Title: PC O-20:0_16:0

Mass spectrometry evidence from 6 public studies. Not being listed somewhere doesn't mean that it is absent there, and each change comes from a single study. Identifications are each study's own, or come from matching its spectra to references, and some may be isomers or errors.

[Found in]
  1771 cells (Canis lupus familiaris)	1 study
  Abram cells (Canis lupus familiaris)	1 study
  Bliley cells (Canis lupus familiaris)	1 study
  CML10C2 cells (Canis lupus familiaris)	1 study
  CML6M cells (Canis lupus familiaris)	1 study
  CMT12 cells (Canis lupus familiaris)	1 study
  CMT27 cells (Canis lupus familiaris)	1 study
  CTAC cells (Canis lupus familiaris)	1 study
  Cindy-HSA cells (Canis lupus familiaris)	1 study
  D17 cells (Canis lupus familiaris)	1 study
  DH82 cells (Canis lupus familiaris)	1 study
  Den-HSA cells (Canis lupus familiaris)	1 study
  Gracie cells (Canis lupus familiaris)	1 study
  HMPOS cells (Canis lupus familiaris)	1 study
  Jones cells (Canis lupus familiaris)	1 study
  McKinley cells (Canis lupus familiaris)	1 study
  OS24 cells (Canis lupus familiaris)	1 study
  OSA8 cells (Canis lupus familiaris)	1 study
  PARKS cells (Canis lupus familiaris)	1 study
  SB cells (Canis lupus familiaris)	1 study
  STSA-1 cells (Canis lupus familiaris)	1 study
  Tyler1 cells (Canis lupus familiaris)	1 study
  Tyler2 cells (Canis lupus familiaris)	1 study
  HEK293 cells (Homo sapiens)	1 study
  dedifferentiated liposarcoma cells (Homo sapiens)	1 study
  A375 cells (Homo sapiens)	1 study
  small intestine (Mus musculus)	1 study
  adipose tissue (Mus musculus)	1 study
  liver (Mus musculus)	1 study
  brain (Mus musculus)	1 study

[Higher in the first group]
  human A375 melanoma cells | vemurafenib-resistant vs parental | 1.9-fold (n=4)
  human A375 melanoma cells | ranolazine vs no ranolazine, in vemurafenib-resistant cells | 3.3-fold (n=4)